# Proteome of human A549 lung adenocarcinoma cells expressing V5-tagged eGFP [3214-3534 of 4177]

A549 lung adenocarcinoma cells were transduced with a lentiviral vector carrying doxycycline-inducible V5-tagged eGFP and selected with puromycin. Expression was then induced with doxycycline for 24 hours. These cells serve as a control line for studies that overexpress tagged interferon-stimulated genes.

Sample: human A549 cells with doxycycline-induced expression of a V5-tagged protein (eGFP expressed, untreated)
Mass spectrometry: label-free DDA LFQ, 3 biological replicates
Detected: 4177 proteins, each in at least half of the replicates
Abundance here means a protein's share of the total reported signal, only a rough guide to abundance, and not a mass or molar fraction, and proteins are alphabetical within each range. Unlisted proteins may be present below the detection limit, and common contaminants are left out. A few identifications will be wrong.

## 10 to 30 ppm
AAMP
ABCF3
ACOT2
ADA
AFDN
AFTPH
AGL
AKT2
ANKHD1
ANKRD52
AP3S1
ARFGAP2
ARFGEF2
ARHGAP26
ARHGAP35
ARHGEF12
ARID4B
ARL6IP4
ASS1
ATF2
ATG5
ATP5MF
ATP6AP2
ATP6V1C1
ATP6V1H
AURKA
AURKB
BCAR1
BCL9L
BOD1L1
BPNT1
BRD3
BRD8
BTAF1
CA2
CARD19
CARMIL1
CASC3
CASP6
CBLL1
CC2D1A
CCDC25
CCDC43
CD46
CDC40
CDC42SE2
CDK5RAP1
CDKN2AIP
CEBPG
CEP170
CERT1
CETN2
CHAF1B
CHD1
CHD3
CHMP6
CIT
CLASRP
CLGN
CMBL
CNOT10
COG5
COMMD5
COPS7B
CREB1
CRIPT
CSNK1D
CTH
CUL2
CYBRD1
DBR1
DCDC2
DCP1A
DDX31
DENR
DHFR
DIS3L2
DMTN
DNAJC1
DNAJC13
DNAJC5
EHBP1
EIF2B5
ELP2
EMC3
ENDOG
EP400
ERCC6L
EXOC8
EXOSC2
FAF1
FNBP1L
FNTA
FOSL2
GAK
GATC
GCC2
GDI1
GFM2
GFUS
GGA3
GHDC
GINS3
GIT2
GMPPA
GOLM2
GPAT3
GPRC5C
GSK3A
GTF3C4
GULP1
H6PD
HAUS6
HEATR5B
HERC1
HERC4
HINT3
HIP1
HK1
HMG20A
HMGA2
HOOK3
HSD17B8
IER3IP1
IFIT5
IGF1R
INPPL1
INTS13
ITGA1
KCMF1
KDM2A
KIF2A
KIFC3
KLC4
KNTC1
KRI1
LDAH
LGR4
LIMA1
LRRC40
LRRC41
LSM6
LSR
LUZP1
MAD1L1
MAN2A1
MAP1S
MCM3AP
MDC1
MDN1
MECR
MED29
MED4
MELTF
METTL16
METTL3
MFGE8
MICOS10
MLH1
MLLT3
MMTAG2
MNAT1
MOSPD2
MPDZ
MPHOSPH6
MRPS10
MSRB2
MYO5A
NAPG
NCAPG2
NDFIP1
NDUFS7
NEDD1
NFKB1
NLE1
NRP2
NSD3
NSMCE4A
NT5DC2
NTMT1
NUBPL
NUDCD3
OGFOD1
OGFR
OPA3
ORC2
ORC4
PAPOLA
PARD3
PARD6B
PATL1
PDRG1
PDZD8
PEA15
PHAX
PIAS1
PIGO
PIP4K2B
PITPNM1
PKP4
PLCB3
PLEKHA6
PNKP
POLR2G
POLR3A
POLR3E
POM121
PPFIA1
PPP4R1
PPP6R2
PPWD1
PRCC
PRKCA
PRMT3
PRP4K
PTBP2
PTGS2
PTPRF
PUDP
QKI
RABL6
RAD23A
RAP1GAP
RBM7
RCL1
REXO2
RGS10
RHEB
RHOB
RHOT1
RHPN2
RIC8A
RICTOR
RNASEH1
RNASEH2A
RNF114
RNMT
RRAS2
RTCA
RUFY1
SEC24A
SEC24D
SENP3
SFXN4
SHKBP1
SIGMAR1
SIRT5
SLC30A6
SLC44A1
SLC7A1
SLC7A7
SMAD4
SMC5
SMG9
SNAP25
SNAP29
SNTB2
SP1
SPART
SPAST
SPATS2
SPEN
SPG21
STAU2
STK39
STX18
SUN2
SUSD2
SYVN1
TACC3
TAF10
TATDN1
TBC1D23
TCIRG1
TDP2
TEAD1
THADA
THNSL1
THUMPD3
TIPIN
TLK2
TM4SF4
TMEM120A
TMEM65
TOM1L1
TOPBP1
TOX4
TRIM33
TRIM56
TRIP10
TRIP11
TSG101
TSKU
TSPAN6
TTC27
TTC9C
TTYH3
TUBGCP2
TYSND1
UBE3A
UBE4A
UBR7
UIMC1
UQCC1
URB2
USP11
UTP11
UTP25
VCPIP1
VIRMA
VKORC1L1
VPS35L
VPS37A
WAC
WASHC5
WDFY1
WDR44
ZC3HC1
ZDHHC5
ZNF598
ZNF830